## PTGIS, Prostacyclin synthase in Bos taurus

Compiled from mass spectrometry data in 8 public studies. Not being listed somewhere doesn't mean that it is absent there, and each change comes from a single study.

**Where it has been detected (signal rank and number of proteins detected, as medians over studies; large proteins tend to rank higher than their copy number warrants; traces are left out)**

myoblasts — #590 of 4800 (1 study)
corpus luteum — #870 of 1700 (1 study)
arcuate nucleus — #1700 of 4300 (1 study)
granulosa cells — #2000 of 4100 (1 study)
kidney — #2400 of 5200 (1 study)
anterior pituitary — #2100 of 3800 (1 study)
testis — #2500 of 4400 (1 study)

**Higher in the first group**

primary bovine myoblast lines derived from skeletal muscle and expanded in culture; conventional differentiation medium vs undifferentiated myoblasts in myoblast medium: 2.4× (n=2)

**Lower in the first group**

corpus luteum of German Fleckvieh dairy cows; estrous cycle day 8-12 vs day 5-7: 1.8× (n=8)

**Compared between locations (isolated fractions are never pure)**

Bos taurus decellularized extracellular matrix; endometrium vs oviduct: 3.8× lower (n=10)